Title: Protein BCCIP homolog (ZK1127.4) in Caenorhabditis elegans

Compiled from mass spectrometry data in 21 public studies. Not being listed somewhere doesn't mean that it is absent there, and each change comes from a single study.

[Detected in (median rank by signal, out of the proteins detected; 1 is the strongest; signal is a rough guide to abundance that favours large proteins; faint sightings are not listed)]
- gonad	#680 of 2500 (1 study)
- L4 larva	#1600 of 6000 (1 study)
- whole animal	#1800 of 5000 (3 studies, 1400 to 2100)
- young adult	#1800 of 5200 (2 studies, 1400 to 2200)
- whole body	#1900 of 5200 (6 studies, 730 to 2700)
- whole organism	#1800 of 4100 (6 studies, 1100 to 2100)
- adult worm	#1400 of 2100 (1 study)
- larva	#2300 of 3300 (1 study)

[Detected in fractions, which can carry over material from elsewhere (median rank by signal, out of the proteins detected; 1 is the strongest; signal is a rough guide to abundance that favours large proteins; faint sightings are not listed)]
- L4 larva, mitochondria	#1700 of 5900 (1 study)

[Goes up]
- single whole adult Caenorhabditis elegans worms | adult day 10 vs adult day 1 | 1.9x (n=10)
- single whole adult Caenorhabditis elegans worms | adult day 10 vs adult day 5 | 1.8x (n=10)
- whole daf-2(e1370) mutant Caenorhabditis elegans larvae | L3 larvae (exiting dauer) vs dauer larvae | 6.2x (n=3)
- whole adult Caenorhabditis elegans worms fed E. coli HT115 | tif-1A RNAi vs control RNAi at adult day 12 | 1.9x (n=5)
- whole adult Caenorhabditis elegans worms fed E. coli HT115 | ncl-1 RNAi vs control RNAi at adult day 2 | 1.7x (n=5)
- whole adult Caenorhabditis elegans worms fed E. coli HT115 | ncl-1 RNAi vs control RNAi at adult day 6 | 2.2x (n=5)
- whole adult Caenorhabditis elegans worms fed E. coli HT115 | ncl-1 RNAi vs control RNAi at adult day 12 | 2.9x (n=5)

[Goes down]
- soluble fraction of lysate from non-synchronized hsp-17 deletion Caenorhabditis elegans heated at 37 °C | added Sip1 vs no added chaperone | 1.6x (n=4)
- whole adult C. elegans worms | day 5 vs day 1 of adulthood, wild type | 2.1x (n=4)
- whole adult Caenorhabditis elegans worms fed E. coli HT115 | adult day 12 vs adult day 2, both control RNAi | 1.7x (n=5)

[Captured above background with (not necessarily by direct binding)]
- antiserum co-immunoprecipitations from lysate of mixed-stage Caenorhabditis elegans worms | Sip1 pull-down vs pre-immune serum control, at 37 °C | quantified only in Sip1 37 °C (n=3)
- antiserum co-immunoprecipitations from lysate of mixed-stage Caenorhabditis elegans worms | Hsp16.2 pull-down vs pre-immune serum control, at 37 °C | quantified only in Hsp16.2 37 °C (n=3)

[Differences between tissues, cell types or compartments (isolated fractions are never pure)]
- Caenorhabditis elegans | gonad vs intestine, single-worm tissue | 7.5x higher (n=6)
- Caenorhabditis elegans | gonad vs intestine, tissue pooled from five worms | 3.4x higher (n=4)